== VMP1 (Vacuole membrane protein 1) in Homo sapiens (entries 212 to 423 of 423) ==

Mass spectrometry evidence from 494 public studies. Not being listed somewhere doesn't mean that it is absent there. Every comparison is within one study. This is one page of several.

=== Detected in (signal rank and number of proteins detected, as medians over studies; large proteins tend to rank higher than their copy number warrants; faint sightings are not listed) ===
* HL-60 cells — no. 3300 of 5700 (1 study)
* A549-ACE2 cells — no. 3300 of 5700 (3 studies, 2300 to 3600)
* dermal fibroblasts — no. 3400 of 5900 (5 studies, 1300 to 5000)
* A673 cells — no. 3400 of 5900 (2 studies, 3100 to 3800)
* K562 cells — no. 3900 of 7500 (7 studies, 2600 to 4900)
* NCI-H660 cells — no. 4400 of 9500 (1 study)
* A431 cells — no. 4000 of 7900 (3 studies, 1700 to 4200)
* acute myeloid leukemia cells — no. 3000 of 4300 (1 study)
* urinary bladder — no. 3100 of 4600 (1 study)
* pancreas — no. 3600 of 6200 (1 study)
* transplanted colon organoids — no. 3700 of 6700 (1 study)
* neurons — no. 3500 of 5800 (1 study)
* iPSC-derived myoblasts — no. 3500 of 5700 (1 study)
* leukemic stem/progenitor cells — no. 4100 of 7800 (1 study)
* liver metastasis — no. 3900 of 7000 (1 study)
* soleus muscle — no. 3500 of 5800 (1 study)
* pericytes (Homo sapiens with Human immunodeficiency virus 1 with Severe acute respiratory syndrome coronavirus 2) — no. 3700 of 6500 (1 study)
* PNT1A cells — no. 3400 of 5300 (1 study)
* induced pluripotent stem cells — no. 4200 of 7900 (9 studies, middle half 3200 to 5400)
* HPAC cells — no. 3700 of 6100 (1 study)
* ovarian tumor — no. 4100 of 7700 (2 studies, 3800 to 4500)
* HMC3 cells — no. 4200 of 8100 (2 studies, 3000 to 5500)
* HBEC3-KT cells — no. 3200 of 4600 (1 study)
* HEK293T cells (Homo sapiens with Severe acute respiratory syndrome coronavirus 2) — no. 3400 of 5200 (1 study)
* HMy2.C1R cells — no. 4200 of 7700 (1 study)
* pericytes (Homo sapiens with Severe acute respiratory syndrome coronavirus 2) — no. 3800 of 6500 (1 study)
* KG-1a cells — no. 3700 of 6000 (1 study)
* SK-N-BE(2) cells — no. 3900 of 6600 (2 studies, 3800 to 4000)
* mobilized peripheral blood CD34+ cells — no. 4400 of 8300 (1 study)
* neural progenitor cells — no. 4000 of 6700 (2 studies, 3200 to 4700)
* iPSC-derived endothelial cells — no. 4000 of 6700 (1 study)
* Ramos cells — no. 4000 of 6700 (2 studies, 3400 to 4600)
* SK-MEL-147 cells — no. 4400 of 8000 (1 study)
* OECM-1 cells — no. 4100 of 6700 (1 study)
* liver spheroids — no. 3900 of 5900 (1 study)
* SK-N-BE(2) cells (Homo sapiens with Human alphaherpesvirus 3) — no. 3800 of 5600 (1 study)
* HUVEC-CS cells — no. 3900 of 5900 (1 study)
* LNCaP AI cells — no. 4200 of 6700 (1 study)
* 1BR3-hTERT cells — no. 4400 of 7400 (1 study)
* cultured adipocytes — no. 3900 of 6000 (1 study)
* SKM-1 cells — no. 4000 of 6000 (1 study)
* giant cell tumor of bone cells — no. 4300 of 7000 (1 study)
* KBM-7 cells — no. 4500 of 7500 (1 study)
* iPSC-derived cardiac cells — no. 4200 of 6800 (1 study)
* Huh7 cells (Homo sapiens with Severe acute respiratory syndrome coronavirus 2) — no. 4500 of 7600 (1 study)
* peripheral blood mononuclear cells — no. 4200 of 6600 (1 study)
* Merkel cell carcinoma xenograft tumor (Homo sapiens with Mus musculus) — no. 5400 of 11000 (1 study)
* MM6 cells — no. 4000 of 5900 (1 study)
* DKFZ-BT40 cells — no. 3900 of 5600 (1 study)
* colon organoids — no. 4500 of 7500 (1 study)
* KYSE-270 cells — no. 4700 of 8300 (1 study)
* lentoid bodies — no. 4900 of 8700 (1 study)
* Kasumi-1 cells — no. 4000 of 5900 (1 study)
* bone marrow mesenchymal stem cells — no. 4400 of 7100 (1 study)
* HEK293 Flp-In cells — no. 4800 of 8400 (1 study)
* embryonic stem cells — no. 4700 of 8000 (2 studies, 3700 to 5700)
* iPSC-derived macrophages — no. 5000 of 9100 (1 study)
* SET-2 cells — no. 4100 of 5900 (1 study)
* KM12 cells — no. 4400 of 6700 (1 study)
* K029A cells — no. 4300 of 6600 (1 study)
* breast — no. 4600 of 7300 (1 study)
* MOLM-13 cells — no. 4700 of 7600 (2 studies, 4100 to 5300)
* lung — no. 5100 of 8800 (3 studies, 1500 to 6500)
* organotypic epidermis — no. 4400 of 6700 (1 study)
* pancreatic cancer cells — no. 4300 of 6300 (1 study)
* Huh7 cells (Homo sapiens with MERS coronavirus) — no. 4500 of 6900 (1 study)
* iPSC-derived dopaminergic neurons — no. 5100 of 8800 (1 study)
* EA.hy926 cells — no. 4900 of 7900 (2 studies, 4400 to 5500)
* Ewing sarcoma cells — no. 4800 of 7300 (1 study)
* trophectoderm-like cells — no. 5200 of 8600 (1 study)
* gastric cancer cell lines — no. 4900 of 7500 (1 study)
* osteoblasts — no. 4700 of 7100 (1 study)
* 293T cells (Homo sapiens with Severe acute respiratory syndrome coronavirus 2) — no. 4900 of 7600 (1 study)
* 293T cells — no. 4900 of 7600 (1 study)
* skin organoid epidermis — no. 4800 of 7100 (1 study)
* WM239A cells — no. 4800 of 7200 (1 study)
* metastatic pancreatic ductal adenocarcinoma tumor — no. 4800 of 7000 (1 study)
* head and neck squamous cell carcinoma tumor — no. 5600 of 9200 (1 study)
* foreskin fibroblasts — no. 5600 of 9000 (1 study)
* NCI-H1975 cells — no. 5300 of 7900 (1 study)
* embryoid bodies — no. 5900 of 9500 (1 study)
* JJN-3 cells — no. 5600 of 8400 (1 study)
* lymphoma cell lines — no. 5900 of 9100 (1 study)
* COR-L24 cells — no. 5900 of 8500 (1 study)
* LS180 cells — no. 7400 of 11000 (1 study)

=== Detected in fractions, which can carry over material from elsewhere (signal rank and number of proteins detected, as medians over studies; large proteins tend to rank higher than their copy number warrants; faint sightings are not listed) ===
* NB-EBC1 cells, plasma membrane — no. 230 of 5000 (1 study)
* lung adenocarcinoma cell lines, membranes — no. 190 of 2200 (1 study)
* NLF cells, plasma membrane — no. 510 of 4300 (1 study)
* SHEP21N cells, membranes — no. 450 of 3200 (1 study)
* SK-N-AS cells, plasma membrane — no. 540 of 4400 (1 study)
* SH-SY5Y cells, plasma membrane — no. 610 of 4600 (1 study)
* myoblasts, membranes — no. 520 of 3000 (1 study)
* NBL-S cells, plasma membrane — no. 660 of 4800 (1 study)
* IMR-5 cells, plasma membrane — no. 660 of 4500 (1 study)
* HEK293T cells, REEP5-positive ER membrane vesicles — no. 650 of 3700 (1 study)
* SH-SY5Y cells, extracellular neuromelanin-like granules — no. 540 of 1900 (1 study)
* NGP cells, plasma membrane — no. 920 of 5500 (1 study)
* MRC-5 cells, membranes — no. 670 of 2800 (1 study)
* SK-N-BE(2)-C cells, plasma membrane — no. 950 of 4900 (1 study)
* Kelly cells, plasma membrane — no. 800 of 3400 (1 study)
* Caco-2 cells, membranes — no. 730 of 2600 (1 study)
* PNT2 cells, membranes — no. 820 of 3000 (1 study)
* rhabdomyosarcoma cells, membranes — no. 1100 of 4500 (1 study)
* neuroblastoma xenograft, plasma membrane — no. 1200 of 4500 (1 study)
* glioblastoma cells, mitochondria-associated membranes — no. 1600 of 7500 (1 study)

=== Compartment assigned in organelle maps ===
* endoplasmic reticulum — Flp-In 293 cells, MRC-5 cells, U2OS cells, liver, HEK293 cells, iNeurons, CFBE41o- cells, A549 cells
* endoplasmic reticulum, including peroxisome — HCC827 cells, NCI-H322 cells, U251 cells

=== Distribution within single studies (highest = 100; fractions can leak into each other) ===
* MCF7 cells 100, LCC2 cells 59, HCC70 cells 43, HCC1954 cells 41, down to BT-549 cells 30
* MCF7 cells 100, HCC38 cells 68, MDA-MB-157 cells 67, T47D cells 58, down to SUM149PT cells 40
* MDA-MB-453 cells 100, MDA-MB-231 cells 66, HCC2157 cells 57, HCC1599 cells 55, down to BT-549 cells 40
* SK-MEL-3 cells 100, SH-4 cells 75, SK-MEL-1 cells 66, G-361 cells 63, down to A375 cells 24
* SU.86.86 cells 100, TT cells 86, KYSE-270 cells 33, COR-L24 cells 27
* Caco-2 cells membranes 100, PNT2 cells membranes 74, SK-BR-3 cells membranes 32
* SK-N-AS cells 100, HEK293T cells 54, Jurkat cells 30, CAL-33 cells 17
* PLC/PRF/5 cells 100, HuH-1 cells 83, HepG2 cells 75, HLF cells 56, down to SNU-387 cells 41
* PLC/PRF/5 cells 100, HuH-1 cells 83, HepG2 cells 75, HLF cells 55, down to PH5CM-LTb1 cells 29
* astrocytes 100, GIN28 cells 95, GIN8 cells 92, GIN31 cells 45
* fractions of neural stem cells: nucleus 100, whole 62, cytosol 48
* fractions of HEK293T cells: REEP5-positive ER membrane vesicles 100, microsomes 14, whole 8

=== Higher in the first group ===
* adipogenic differentiation (14 days) vs undifferentiated, in human bone marrow-derived mesenchymal stromal cells expanded in culture: 1.9x (n=5)
* differentiated cells vs stem cells, in differentiated epithelial cells of human colon organoids grown in vitro vs stem cells of human colon organoids grown in vitro: 1.7x (n=3)
* Torin plus ATR inhibitor vs Torin alone, in cultured human cells (FamC set): 1.3x (n=4)
* 5 µM FRB44 vs untreated, in patient-derived GNS166 glioma stem cells cultured as adherent neural stem cell cultures: 2x (n=4)
* 5 µM FRB56 vs untreated, in patient-derived GNS166 glioma stem cells cultured as adherent neural stem cell cultures: 2.2x (n=4)
* simvastatin (25 µM, 48 h) vs vehicle control, in human HepG2 cells: 2.1x (n=3, technical repeats)
* HCMV infection (72 h) vs mock, in wild-type cells, in human HFF-1 foreskin fibroblasts: 1.7x (n=4)
* HCMV infection (72 h) vs mock, in ZAP knockout cells, in human HFF-1 foreskin fibroblasts: 1.7x (n=4)
* replicative senescent vs proliferative, both ATP-supplemented, in NP-40-insoluble fraction of human IMR90 lung fibroblasts: 1.7x (n=4)
* day 1 vs day 0 of neuronal differentiation, in H9 human embryonic stem cells differentiating into induced neurons by NGN2 induction: 2x (n=2)
* day 2 vs day 0 of neuronal differentiation, in H9 human embryonic stem cells differentiating into induced neurons by NGN2 induction: 2.1x (n=2)
* day 4 vs day 0 of neuronal differentiation, in H9 human embryonic stem cells differentiating into induced neurons by NGN2 induction: 1.7x (n=2)
* day 6 vs day 0 of neuronal differentiation, in H9 human embryonic stem cells differentiating into induced neurons by NGN2 induction: 1.9x (n=2)
* iPSC 201B7 vs parental dermal fibroblasts, in human induced pluripotent stem cells 201B7 vs human dermal fibroblasts HDF1388 in culture: 2x (n=3)
* day 4 of differentiation vs day 0 iPSCs, in human Ff-I01 iPSCs differentiated into hepatocyte-like cells in 2D culture: 2.3x (n=2)
* day 7 of differentiation vs day 0 iPSCs, in human Ff-I01 iPSCs differentiated into hepatocyte-like cells in 2D culture: 1.7x (n=3)
* day 9 of differentiation vs day 0 iPSCs, in human Ff-I01 iPSCs differentiated into hepatocyte-like cells in 2D culture: 1.9x (n=3)
* day 11 of differentiation vs day 0 iPSCs, in human Ff-I01 iPSCs differentiated into hepatocyte-like cells in 2D culture: 2.5x (n=3); this study has 3 more such comparisons
* CTL019 CAR-T cells (3 days) vs no CAR-T cells, non-targeting control, in human JeKo-1 mantle cell lymphoma cells with CRISPR activation: 2.4x (n=3)
* activation for 6 h vs unstimulated, in human Jurkat T cells: 1.7x (n=3)
* activation for 18 h vs unstimulated, in human Jurkat T cells: 2x (n=3)
* 10 nM R1881 vs ethanol vehicle, in human LNCaP cells grown in charcoal-stripped serum medium: 2.2x (n=3)
* FGF2 (24 h) vs control, in human MCF-7 breast cancer cells: 1.6x (n=3)
* FGF4 (24 h) vs control, in human MCF-7 breast cancer cells: 1.5x (n=3)
* 3T3-L1A-derived extracellular vesicles (2 µg/ml, 48 h) vs untreated, in human MCF-7 breast cancer cells: 2.6x (n=9)
* palbociclib (7 days) vs DMSO, in serum-containing medium, in human MDA-MB-231 breast cancer cells: 1.4x (n=2)
* palbociclib (7 days) vs DMSO, serum-free medium for the last 24 h, in human MDA-MB-231 breast cancer cells: 1.3x (n=3)
* WEHI-092 (6 h) vs DMSO, in human MDA-MB-231 breast cancer cells: 1.6x (n=5)
* M1 polarization (LPS + IFN-gamma) vs M2 polarization (IL-4 + IL-13), in in vitro polarized macrophages derived from blood monocytes of healthy donors: 2.4x (n=3)
* IGF1 supplementation vs none, day 7 of differentiation, in primary human myotubes differentiated in culture from skeletal muscle myoblasts in serum-free medium: 1.8x (n=4)
* IGF1 supplementation vs none, day 9 of differentiation, in primary human myotubes differentiated in culture from skeletal muscle myoblasts in serum-free medium: 1.6x (n=4)
* 5 uM brequinar (7 days) vs DMSO, in human PaTu-8902 pancreatic cancer cells: 1.3x (n=3)
* PC3 prostate cancer cells vs benign RWPE-1 cells, both in MEM, in human PC3 prostate cancer cells vs human RWPE-1 benign prostate epithelial cells: 1.7x (n=3)
* palbociclib alone (enlarged) vs palbociclib plus Torin1 for 6 days, in human RPE1 cells arrested in G1 with palbociclib: 1.7x (n=3)
* PMA-differentiated M0 macrophages vs undifferentiated THP-1 monocytes, in PMA-differentiated human THP-1 macrophages vs human THP-1 cells: 2.8x (n=3)
* prostratin vs untreated, in human U1 promonocytic cells latently infected with HIV-1: 1.4x (n=3)
* CPSF6 knockdown vs non-silencing control, both at 39 °C, in human U-2 OS osteosarcoma cells: quantified only in CPSF6 KD 39 °C (n=4)
* DON plus prostratin vs untreated, in human U937 promonocytic cells: 1.4x (n=3)
* TBXT-inhibiting DARPin D4 vs control DARPin E3_5, both with non-targeting sgRNA, in human UM-Chor1 chordoma cells expressing Cas9: 1.8x (n=3)
* 1 nM R1881 for 28 h vs DMSO, in human VCaP prostate cancer cells after 2 days in hormone-deprived medium: 1.7x (n=3)

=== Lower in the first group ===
* 22Rv1 prostate cancer cells vs benign RWPE-1 cells, both in MEM, in human 22Rv1 prostate cancer cells vs human RWPE-1 benign prostate epithelial cells: 1.6x (n=3)
* Torin vs DMSO, in cultured human cells (FamC set): 1.5x (n=4)
* embryoid bodies vs iPSCs, in embryoid bodies differentiated from human hi12 iPSCs vs human hi12 induced pluripotent stem cells: 1.4x (n=3)
* chronic BRAF-inhibitor resistant vs parental, both DMSO-treated, in human K029A melanoma cells: 2.6x (n=3)
* MALAT1 knockdown vs negative control, in human LM3 hepatocellular carcinoma cells: quantified only in control (n=3)
* CL1-5 cell line vs CL1-0 cell line, in membrane proteins from human lung adenocarcinoma cell lines: 2.1x (n=3)
* cisplatin-resistant vs cisplatin-sensitive, in human MDA-MB-231 triple-negative breast cancer cells: 1.8x (n=3)
* day 10 vs day 1 of differentiation, without IGF1, in primary human myotubes differentiated in culture from skeletal muscle myoblasts in serum-free medium: 1.5x (n=4)
* ALKAL2 with lorlatinib vs ALKAL2 alone, 24 h, in human NB1 neuroblastoma cells: 1.3x (n=2)
* JWJ-01-306 (3 days) vs DMSO, in human pancreatic ductal adenocarcinoma cells: 1.7x (n=3)
* temozolomide for 6 days vs untreated, in human U251 glioblastoma cells under continuous temozolomide treatment: 1.8x (n=5)

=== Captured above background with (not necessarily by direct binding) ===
* HA-SARS-CoV-2 NSP6 pull-down vs control pull-down, in anti-HA pull-downs from human A549 cells expressing HA-tagged viral proteins: 8.2x (n=4)
* V5-FFAR2 pull-down vs V5-EGFP pull-down, both after IFNα, in anti-V5 pull-downs from human A549 cells expressing doxycycline-induced V5-tagged proteins: quantified only in FFAR2 IFN (n=3)
* x-alk-IAA probe with UV vs DMSO vehicle, in neutravidin pull-downs of clicked probe-labeled proteins from human epithelial cancer cells: quantified only in x-alk-IAA UV (n=4)
* x-alk-IAA probe with UV vs without UV, in neutravidin pull-downs of clicked probe-labeled proteins from human epithelial cancer cells: quantified only in x-alk-IAA UV (n=4)
* CD47 pull-down vs control vector, in anti-HA pull-downs from human glioblastoma cells: quantified only in CD47 full length (n=3)
* wild-type envelope pull-down vs control pull-down, in anti-FLAG pull-downs from human HaCaT keratinocytes expressing FLAG-tagged dengue virus envelope protein: quantified only in HaCaT WT E (n=3)
* E273T envelope pull-down vs control pull-down, in anti-FLAG pull-downs from human HaCaT keratinocytes expressing FLAG-tagged dengue virus envelope protein: quantified only in HaCaT E273T (n=3)
* AGT-Mi-expressing cells vs untransfected cells, anti-AGT pull-down, in anti-AGT immunoprecipitates from human HEK293 cells: 2.3x (n=3)
* SLC6A8 wild-type pull-down vs GFP alone, in Strep-Tactin pull-downs from human HEK293 Jump-In cells expressing Strep-HA tagged bait: 11x (n=2)
* LYN-miniTurbo pull-down vs GFP-miniTurbo, both DMSO, in streptavidin pull-downs of miniTurbo proximity labelling in human Flp-In T-REx 293 cells: 11x (n=3)
* ZDHHC15(Y184G) vs wild-type ZDHHC15, both labelled with 20-cPr probe, in probe-labelled, click-enriched proteins from human HEK293T cells overexpressing ZDHHC15: quantified only in Y184G mutant (n=4)
* ZDHHC7(L57G) vs wild-type ZDHHC7, both labelled with 20-Bz probe, in probe-labelled, click-enriched proteins from human HEK293T cells overexpressing ZDHHC7: quantified only in L57G mutant (n=4)
* GPER1-APEX2 proximity labelling vs APEX2-NES control, in streptavidin pull-downs of biotinylated proteins from human HEK293T cells transiently expressing APEX2 fusion proteins: 5.9x (n=3)
* GPER1-APEX2 with estradiol vs APEX2-NES control, in streptavidin pull-downs of biotinylated proteins from human HEK293T cells transiently expressing APEX2 fusion proteins: 6.3x (n=3)
* FLAG-USP19 pull-down vs FLAG-MXRA8 pull-down, in anti-FLAG pull-downs from human HEK293T cells: 2.3x (n=4)
* wild-type envelope pull-down vs control pull-down, in anti-FLAG pull-downs from human Huh7 cells expressing FLAG-tagged dengue virus envelope protein: quantified only in Huh7 WT E (n=3)
* E273T envelope pull-down vs control pull-down, in anti-FLAG pull-downs from human Huh7 cells expressing FLAG-tagged dengue virus envelope protein: quantified only in Huh7 E273T (n=3)
* GFP-TSPN6 pull-down vs GFP alone, in anti-GFP pull-downs from human MCF-7 cells overexpressing GFP-tagged proteins vs anti-GFP pull-downs from human MCF-7 cells overexpressing GFP: 9.8x (n=4)
* 673A-Ald probe pull-down vs DMSO no-probe control, in streptavidin pull-downs from human cells with doxycycline-induced NRAS Q61R expression after 14 days of senescence induction: 3.5x (n=4)
* 673A-MA probe pull-down vs DMSO no-probe control, in streptavidin pull-downs from human cells with doxycycline-induced NRAS Q61R expression after 14 days of senescence induction: 8.7x (n=4)
* ZDHHC20(Y181G) vs wild-type ZDHHC20, both labelled with 18-Bz probe, in probe-labelled, click-enriched proteins from human PANC-1 cells overexpressing ZDHHC20: quantified only in Y181G mutant (n=4)
* probe 2 vs Navtemadlin alone without probe, in streptavidin-enriched proteins from human SJSA-1 cells photo-crosslinked with clickable probes: quantified only in Probe 2 (n=4)
* OB-b3 probe (1 µM) vs null probe (20 µM), in biotin-azide Neutravidin pull-downs of photo-crosslinked probe-labelled proteins from human SJSA-1 cells: quantified only in OB-b3 probe (n=4)
* OP-1 probe (10 µM) vs null probe (20 µM), in biotin-azide Neutravidin pull-downs of photo-crosslinked probe-labelled proteins from human SJSA-1 cells: quantified only in OP-1 probe (n=4)
* PP-2 probe (5 µM) vs null probe (20 µM), in biotin-azide Neutravidin pull-downs of photo-crosslinked probe-labelled proteins from human SJSA-1 cells: quantified only in PP-2 probe (n=4)
* OB-b3 probe vs parent compound OB-b alone, in streptavidin-type (NeutrAvidin) enrichment of probe-labelled proteins from human SJSA-1 cells: quantified only in probe (n=4)
* probe PP-2 vs parent compound without probe, in biotin-neutravidin enrichments of photo-crosslinked, clicked proteins from human SJSA-1 osteosarcoma cells: quantified only in probe (n=4)
* NS4A BioID vs negative control, in BioID proximity-labelled proteins from human T-REx HEK293 cells: 12x (n=4)
* NS4B BioID vs negative control, in BioID proximity-labelled proteins from human T-REx HEK293 cells: 6.8x (n=4)
* Cav-1 pull-down vs IgG isotype control pull-down, in anti-Cav-1 pull-downs from human XG-21 myeloma cells vs anti-IgG isotype control pull-downs from human XG-21 myeloma cells: quantified only in Cav-1 IP (n=5)

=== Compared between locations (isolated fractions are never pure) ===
* membrane/organelle fraction vs cytosol, resting cells, in Homo sapiens CD4+ T cells: 3.3x higher (n=3)
* microsomes vs cell lysate, in human HEK293T cells expressing cleavable epitope-tagged REEP5: 1.7x higher (n=3)
* HepG2 cells vs PH5CH hepatocytes, in Homo sapiens: 1.6x higher (n=3)
* KURAMOCHI vs NIHOVCAR3 cells, in Homo sapiens: 1.9x lower (n=6)
* KURAMOCHI vs CAOV3 cells, in Homo sapiens: 1.6x lower (n=6)
* liver sinusoidal endothelial cells vs hepatocytes, in Homo sapiens: 2.7x lower (n=3)
* nucleus vs cytosol, in human neural stem cells: 2.1x higher (n=4)
* ductal organoids vs exocrine tissue, in Homo sapiens: 3x higher (n=2)
* PC3 vs 22RV1 cells, both vehicle controls in full medium, in Homo sapiens: 3.9x higher (n=2)
* whole adipose tissue vs stromal vascular fraction, in Homo sapiens: 1.6x lower (n=7)

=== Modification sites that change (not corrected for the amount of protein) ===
* K245 acetylation (Q96GC9): HDAC3 knockout with catalytically inactive HDAC3 vs wild type, in human HAP1 cells: 1.5x higher (n=3)
* T25 phosphorylation (Q96GC9): vvDD-IL2 vaccinia virus infection vs mock, in human PANC-1 pancreatic carcinoma cells: 1.8x higher (n=4)